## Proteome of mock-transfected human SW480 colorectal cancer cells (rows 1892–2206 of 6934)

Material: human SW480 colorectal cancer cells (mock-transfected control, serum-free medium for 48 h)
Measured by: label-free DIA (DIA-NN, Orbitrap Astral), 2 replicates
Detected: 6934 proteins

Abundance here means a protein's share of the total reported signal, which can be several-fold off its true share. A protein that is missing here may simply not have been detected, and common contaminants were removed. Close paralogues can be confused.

Gene	Protein name	Amount (ppm)
AGTPBP1	Cytosolic carboxypeptidase 1	79
ECT2	Protein ECT2	79
POLR1G	DNA-directed RNA polymerase I subunit RPA34	79
GBA1	Lysosomal acid glucosylceramidase	79
EPS8L2	Epidermal growth factor receptor kinase substrate 8-like protein 2	79
UBE2O	(E3-independent) E2 ubiquitin-conjugating enzyme	79
GDI1	Rab GDP dissociation inhibitor alpha	79
NTMT1	N-terminal Xaa-Pro-Lys N-methyltransferase 1	79
ACO1	Cytoplasmic aconitate hydratase	79
SUPV3L1	ATP-dependent RNA helicase SUPV3L1, mitochondrial	79
ERH	Enhancer of rudimentary homolog	79
CLNS1A	Methylosome subunit pICln	79
UBE2C	Ubiquitin-conjugating enzyme E2 C	79
NCAM1	Neural cell adhesion molecule 1	79
RBM26	RNA-binding protein 26	79
COPS4	COP9 signalosome complex subunit 4	79
NDUFA9	NADH dehydrogenase [ubiquinone] 1 alpha subcomplex subunit 9, mitochondrial	79
DDX52	Probable ATP-dependent RNA helicase DDX52	79
TKFC	Triokinase/FMN cyclase	78
TRIP13	Pachytene checkpoint protein 2 homolog	78
EIF2B1	Translation initiation factor eIF2B subunit alpha	78
ERLIN2	Erlin-2	78
GTF2F1	General transcription factor IIF subunit 1	78
UNC45A	Protein unc-45 homolog A	78
NOA1	Nitric oxide-associated protein 1	78
POLD1	DNA polymerase delta catalytic subunit	78
TYMS	Thymidylate synthase	78
GNAQ	Guanine nucleotide-binding protein G(q) subunit alpha	78
ZNF622	Cytoplasmic 60S subunit biogenesis factor ZNF622	78
LANCL2	LanC-like protein 2	78
PAIP1	Polyadenylate-binding protein-interacting protein 1	78
PIP4K2C	Phosphatidylinositol 5-phosphate 4-kinase type-2 gamma	78
RNASEH2A	Ribonuclease H2 subunit A	78
RAB28	Ras-related protein Rab-28	78
CD2AP	CD2-associated protein	78
NFIC	Nuclear factor 1 C-type	78
YY1	Transcriptional repressor protein YY1	78
CPSF3	Cleavage and polyadenylation specificity factor subunit 3	78
TMEM63A	Mechanosensitive cation channel TMEM63A	77
NDUFAF3	NADH dehydrogenase [ubiquinone] 1 alpha subcomplex assembly factor 3	77
BAIAP2L1	BAR/IMD domain-containing adapter protein 2-like 1	77
NIF3L1	NIF3-like protein 1	77
NUP43	Nucleoporin Nup43	77
PELP1	Proline-, glutamic acid- and leucine-rich protein 1	77
CDIPT	CDP-diacylglycerol--inositol 3-phosphatidyltransferase	77
PRKACA	cAMP-dependent protein kinase catalytic subunit alpha	77
WDR74	WD repeat-containing protein 74	77
DECR1	2,4-dienoyl-CoA reductase [(3E)-enoyl-CoA-producing], mitochondrial	77
RFC1	Replication factor C subunit 1	77
TRNT1	CCA tRNA nucleotidyltransferase 1, mitochondrial	77
HSDL1	Inactive hydroxysteroid dehydrogenase-like protein 1	77
PRIM1	DNA primase small subunit	77
RABGEF1	Rab5 GDP/GTP exchange factor	77
C9orf78	Splicing factor C9orf78	76
ELAC2	Zinc phosphodiesterase ELAC protein 2	76
NUP153	Nuclear pore complex protein Nup153	76
MTCH1	Mitochondrial carrier homolog 1	76
LSM3	U6 snRNA-associated Sm-like protein LSm3	76
NPAS2	Neuronal PAS domain-containing protein 2	76
NUP35	Nucleoporin NUP35	76
LSG1	Large subunit GTPase 1 homolog	76
PLBD2	Putative phospholipase B-like 2	76
BCCIP	BRCA2 and CDKN1A-interacting protein	76
XRCC1	DNA repair protein XRCC1	76
PFDN6	Prefoldin subunit 6	76
SMNDC1	Survival of motor neuron-related-splicing factor 30	76
WRNIP1	ATPase WRNIP1	76
RPIA	Ribose-5-phosphate isomerase	76
PSMB9	Proteasome subunit beta type-9	75
VASP	Vasodilator-stimulated phosphoprotein	75
EXOSC4	Exosome complex component RRP41	75
PAK1IP1	p21-activated protein kinase-interacting protein 1	75
AP3D1	AP-3 complex subunit delta-1	75
WDR3	WD repeat-containing protein 3	75
PGP	Glycerol-3-phosphate phosphatase	75
NDRG1	Protein NDRG1	75
PDCD11	Protein RRP5 homolog	75
FLYWCH2	FLYWCH family member 2	75
SCAMP2	Secretory carrier-associated membrane protein 2	75
ORC2	Origin recognition complex subunit 2	75
NUP107	Nuclear pore complex protein Nup107	75
PDHX	Pyruvate dehydrogenase protein X component, mitochondrial	75
UBFD1	Ubiquitin domain-containing protein UBFD1	75
RBM15	RNA-binding protein 15	75
ZPR1	Zinc finger protein ZPR1	75
NDUFA6	NADH dehydrogenase [ubiquinone] 1 alpha subcomplex subunit 6	75
CYB5B	Cytochrome b5 type B	75
RANBP3	Ran-binding protein 3	74
RABGGTB	Geranylgeranyl transferase type-2 subunit beta	74
PSIP1	PC4 and SFRS1-interacting protein	74
PUM3	Pumilio homolog 3	74
PLPP2	Phospholipid phosphatase 2	74
POP1	Ribonucleases P/MRP protein subunit POP1	74
APOO	MICOS complex subunit MIC26	74
VAT1	Synaptic vesicle membrane protein VAT-1 homolog	74
PPM1H	Protein phosphatase 1H	74
ACOT8	Acyl-coenzyme A thioesterase 8	74
RHOB	Rho-related GTP-binding protein RhoB	74
ERCC6L	DNA excision repair protein ERCC-6-like	74
ARIH1	E3 ubiquitin-protein ligase ARIH1	74
STXBP3	Syntaxin-binding protein 3	74
LYN	Tyrosine-protein kinase Lyn	74
WNK1	Serine/threonine-protein kinase WNK1	74
METAP1	Methionine aminopeptidase 1	74
SPOUT1	28S rRNA (uridine-N(3))-methyltransferase	74
RBM22	Pre-mRNA-splicing factor RBM22	74
PTDSS2	Phosphatidylserine synthase 2	73
PPP4R3A	Serine/threonine-protein phosphatase 4 regulatory subunit 3A	73
MOB4	MOB-like protein phocein	73
MAP1B	Microtubule-associated protein 1B	73
DOCK9	Dedicator of cytokinesis protein 9	73
PPP4C	Serine/threonine-protein phosphatase 4 catalytic subunit	73
IDH3G	Isocitrate dehydrogenase [NAD] subunit gamma, mitochondrial	73
MGST2	Microsomal glutathione S-transferase 2	73
PNPO	Pyridoxine-5'-phosphate oxidase	73
SAP30BP	SAP30-binding protein	73
MRPL4	Large ribosomal subunit protein uL4m	73
SEPHS1	Selenide, water dikinase 1	73
MRE11	Double-strand break repair protein MRE11	73
MEAF6	Chromatin modification-related protein MEAF6	73
EIF2AK2	Interferon-induced, double-stranded RNA-activated protein kinase	73
APOBEC3G	DNA dC->dU-editing enzyme APOBEC-3G	73
ZNF106	Zinc finger protein 106	73
PIR	Pirin	73
CDK9	Cyclin-dependent kinase 9	72
ARHGEF2	Rho guanine nucleotide exchange factor 2	72
MRPL1	Large ribosomal subunit protein uL1m	72
NBN	Nibrin	72
NIT2	Omega-amidase NIT2	72
EIF2B3	Translation initiation factor eIF2B subunit gamma	72
PTCD3	Small ribosomal subunit protein mS39	72
ERAP1	Endoplasmic reticulum aminopeptidase 1	72
CPPED1	Serine/threonine-protein phosphatase CPPED1	72
PLK1	Serine/threonine-protein kinase PLK1	72
CC2D1A	Coiled-coil and C2 domain-containing protein 1A	72
ZFR	Zinc finger RNA-binding protein	72
TNPO2	Transportin-2	72
SORBS1	Sorbin and SH3 domain-containing protein 1	72
SGTA	Small glutamine-rich tetratricopeptide repeat-containing protein alpha	72
SRPK2	SRSF protein kinase 2	72
RRP8	Ribosomal RNA-processing protein 8	72
PHAX	Phosphorylated adapter RNA export protein	72
PAPSS1	Bifunctional 3'-phosphoadenosine 5'-phosphosulfate synthase 1	72
AAAS	Aladin	72
UBA6	Ubiquitin-like modifier-activating enzyme 6	72
ADPRS	ADP-ribosylhydrolase ARH3	72
FRYL	Protein furry homolog-like	72
MAPKAPK3	MAP kinase-activated protein kinase 3	72
CNOT3	CCR4-NOT transcription complex subunit 3	72
NAA25	N-alpha-acetyltransferase 25, NatB auxiliary subunit	72
CMSS1	Protein CMSS1	72
YJU2	Splicing factor YJU2	72
DYNC2H1	Cytoplasmic dynein 2 heavy chain 1	72
ARMC6	Armadillo repeat-containing protein 6	72
TP53RK	EKC/KEOPS complex subunit TP53RK	72
C1orf122	Uncharacterized protein C1orf122	71
ICAM1	Intercellular adhesion molecule 1	71
GBE1	1,4-alpha-glucan-branching enzyme	71
L1CAM	Neural cell adhesion molecule L1	71
UBAP2	Ubiquitin-associated protein 2	71
DDX54	ATP-dependent RNA helicase DDX54	71
CALD1	Caldesmon	71
ATP6V1D	V-type proton ATPase subunit D	71
RTCA	RNA 3'-terminal phosphate cyclase	71
SMCHD1	Structural maintenance of chromosomes flexible hinge domain-containing protein 1	71
MAOA	Amine oxidase [flavin-containing] A	71
TMED1	Transmembrane emp24 domain-containing protein 1	71
UBL5	Ubiquitin-like protein 5	71
SHMT1	Serine hydroxymethyltransferase, cytosolic	71
PPP1R21	Protein phosphatase 1 regulatory subunit 21	71
CMC2	COX assembly mitochondrial protein 2 homolog	71
DNHD1	Dynein heavy chain domain-containing protein 1	71
NUP210	Nuclear pore membrane glycoprotein 210	71
SRA1	Steroid receptor RNA activator 1	71
MLEC	Malectin	71
POLD3	DNA polymerase delta subunit 3	70
NUDT5	ADP-sugar pyrophosphatase	70
DNAAF5	Dynein axonemal assembly factor 5	70
MRPS15	Small ribosomal subunit protein uS15m	70
LPCAT3	Lysophospholipid acyltransferase 5	70
CSTB	Cystatin-B	70
FAM210A	Protein FAM210A	70
SUGP1	SURP and G-patch domain-containing protein 1	70
EEA1	Early endosome antigen 1	70
PSME3IP1	PSME3-interacting protein	70
TSG101	Tumor susceptibility gene 101 protein	70
GTF3C2	General transcription factor 3C polypeptide 2	70
PMM2	Phosphomannomutase 2	70
GFUS	GDP-L-fucose synthase	70
PRMT3	Protein arginine N-methyltransferase 3	70
IWS1	Protein IWS1 homolog	70
UPF2	Regulator of nonsense transcripts 2	70
PDCD6	Programmed cell death protein 6	70
ZC3HAV1	Zinc finger CCCH-type antiviral protein 1	69
TEX10	Testis-expressed protein 10	69
AP1B1	AP-1 complex subunit beta-1	69
PDLIM5	PDZ and LIM domain protein 5	69
SDAD1	Protein SDA1 homolog	69
CLPB	Mitochondrial disaggregase	69
RAD23B	UV excision repair protein RAD23 homolog B	69
APOBEC3F	DNA dC->dU-editing enzyme APOBEC-3F	69
UBTF	Nucleolar transcription factor 1	69
NXN	Nucleoredoxin	69
PUM1	Pumilio homolog 1	69
TMX3	Protein disulfide-isomerase TMX3	69
NUP54	Nucleoporin p54	69
THG1L	Probable tRNA(His) guanylyltransferase	69
RABGAP1	Rab GTPase-activating protein 1	69
IPO9	Importin-9	69
RRAGA	Ras-related GTP-binding protein A	69
CSNK2A2	Casein kinase II subunit alpha'	69
CAVIN1	Caveolae-associated protein 1	69
BAG6	Large proline-rich protein BAG6	69
RBM42	RNA-binding protein 42	69
ALDH1A1	Aldehyde dehydrogenase 1A1	69
EXOC3	Exocyst complex component 3	69
TMEM11	Transmembrane protein 11, mitochondrial	69
TNKS1BP1	182 kDa tankyrase-1-binding protein	69
TNPO3	Transportin-3	69
S100A16	Protein S100-A16	68
SAFB2	Scaffold attachment factor B2	68
RPS19BP1	Active regulator of SIRT1	68
SCAMP4	Secretory carrier-associated membrane protein 4	68
MICAL2	[F-actin]-monooxygenase MICAL2	68
LIG1	DNA ligase 1	68
PPP1R12A	Protein phosphatase 1 regulatory subunit 12A	68
SON	Protein SON	68
RRAS2	Ras-related protein R-Ras2	68
PDIA5	Protein disulfide-isomerase A5	68
RAP1BL/RAP1B	Ras-related protein Rap-1b-like protein	68
STAG2	Cohesin subunit SA-2	68
FLAD1	FAD synthase	68
ORMDL3	ORM1-like protein 3	68
SMARCD2	SWI/SNF-related matrix-associated actin-dependent regulator of chromatin subfamily D member 2	68
FUCA2	Plasma alpha-L-fucosidase	68
GEMIN4	Gem-associated protein 4	68
ATP5MK	ATP synthase F(0) complex subunit k, mitochondrial	68
PPP6R3	Serine/threonine-protein phosphatase 6 regulatory subunit 3	68
MLF2	Myeloid leukemia factor 2	68
TSPAN6	Tetraspanin-6	68
VSNL1	Visinin-like protein 1	68
DPP7	Dipeptidyl peptidase 2	68
NUDCD2	NudC domain-containing protein 2	68
SPCS3	Signal peptidase complex subunit 3	68
DR1	Protein Dr1	68
FAM83D	Protein FAM83D	68
NHLRC2	NHL repeat-containing protein 2	68
NFKB2	Nuclear factor NF-kappa-B p100 subunit	68
UBE2H	Ubiquitin-conjugating enzyme E2 H	68
CKMT1A	Creatine kinase U-type, mitochondrial	68
COA7	Cytochrome c oxidase assembly factor 7	68
ORC5	Origin recognition complex subunit 5	68
GLB1	Beta-galactosidase	68
PADI1	Protein-arginine deiminase type-1	67
SMPD4	Sphingomyelin phosphodiesterase 4	67
BDH1	D-beta-hydroxybutyrate dehydrogenase, mitochondrial	67
NEK7	Serine/threonine-protein kinase Nek7	67
STXBP2	Syntaxin-binding protein 2	67
GRSF1	G-rich sequence factor 1	67
SRPK1	SRSF protein kinase 1	67
ZMAT2	Zinc finger matrin-type protein 2	67
BCL7C	B-cell CLL/lymphoma 7 protein family member C	67
ADAM9	Disintegrin and metalloproteinase domain-containing protein 9	67
NUFIP2	FMR1-interacting protein NUFIP2	67
CTR9	RNA polymerase-associated protein CTR9 homolog	67
CDC73	Parafibromin	67
APLP2	Amyloid beta precursor like protein 2	67
GALNT6	Polypeptide N-acetylgalactosaminyltransferase 6	67
CLPP	ATP-dependent Clp protease proteolytic subunit, mitochondrial	67
HIP1	Huntingtin-interacting protein 1	66
KIAA1143	Uncharacterized protein KIAA1143	66
TMEM30A	Cell cycle control protein 50A	66
MTX2	Metaxin-2	66
TCEAL4	Transcription elongation factor A protein-like 4	66
CSTF3	Cleavage stimulation factor subunit 3	66
SCO1	Protein SCO1 homolog, mitochondrial	66
PDS5A	Sister chromatid cohesion protein PDS5 homolog A	66
NUDT3	Diphosphoinositol polyphosphate phosphohydrolase 1	66
UFL1	E3 UFM1-protein ligase 1	66
KIF3B	Kinesin-like protein KIF3B	66
NDUFA12	NADH dehydrogenase [ubiquinone] 1 alpha subcomplex subunit 12	66
DIDO1	Death-inducer obliterator 1	66
UQCC1	Ubiquinol-cytochrome c reductase complex assembly factor 1	66
LGALS3BP	Galectin-3-binding protein	65
STK10	Serine/threonine-protein kinase 10	65
ASH2L	Set1/Ash2 histone methyltransferase complex subunit ASH2	65
PVR	Poliovirus receptor	65
HIBCH	3-hydroxyisobutyryl-CoA hydrolase, mitochondrial	65
CTSA	Lysosomal protective protein	65
DDRGK1	DDRGK domain-containing protein 1	65
CNOT1	CCR4-NOT transcription complex subunit 1	65
C3	Complement C3	65
CIT	Citron Rho-interacting kinase	65
GTF3C1	General transcription factor 3C polypeptide 1	65
NUP62	Nuclear pore glycoprotein p62	65
FTSJ3	pre-rRNA 2'-O-ribose RNA methyltransferase FTSJ3	65
AQR	RNA helicase aquarius	65
UAP1	UDP-N-acetylhexosamine pyrophosphorylase	65
MORF4L1	Mortality factor 4-like protein 1	65
CDK6	Cyclin-dependent kinase 6	65
KIAA1217	Sickle tail protein homolog	65
MRPL19	Large ribosomal subunit protein bL19m	65
ERI3	ERI1 exoribonuclease 3	65
RCL1	RNA 3'-terminal phosphate cyclase-like protein	65
GAK	Cyclin-G-associated kinase	65
MRPL43	Large ribosomal subunit protein mL43	65
NT5C2	Cytosolic purine 5'-nucleotidase	65
PLEKHF2	Pleckstrin homology domain-containing family F member 2	65
NLN	Neurolysin, mitochondrial	65
VPS25	Vacuolar protein-sorting-associated protein 25	65
TEX264	Testis-expressed protein 264	64
CCDC180	Coiled-coil domain-containing protein 180	64
MRPL3	Large ribosomal subunit protein uL3m	64
NKRF	NF-kappa-B-repressing factor	64
WBP2	WW domain-binding protein 2	64